Title: Delta-1-pyrroline-5-carboxylate synthase (VIT_13s0019g02360) in Vitis vinifera

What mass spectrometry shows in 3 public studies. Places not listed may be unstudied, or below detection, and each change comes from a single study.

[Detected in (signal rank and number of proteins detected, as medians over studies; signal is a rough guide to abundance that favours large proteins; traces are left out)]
  berry mesocarp  rank 590 of 1400 (1 study)
  berry skin  rank 710 of 1000 (1 study)
  leaf (Vitis vinifera with Grapevine red blotch virus)  rank 1200 of 3000 (1 study)
  young leaf (Vitis vinifera with Grapevine red blotch virus)  rank 1100 of 2400 (1 study)
  young leaf  rank 1300 of 2400 (1 study)
  leaf  rank 1500 of 2900 (1 study)
  leaf petiole (Vitis vinifera with Grapevine red blotch virus)  rank 2000 of 4000 (1 study)

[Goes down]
  veraison vs pre-veraison, in berry mesocarp of Niagara Rosada grapevine: 1.5x (n=3)
  post-veraison vs pre-veraison, in berry mesocarp of Niagara Rosada grapevine: 3x (n=3)
  post-veraison vs veraison, in berry mesocarp of Niagara Rosada grapevine: 1.9x (n=3)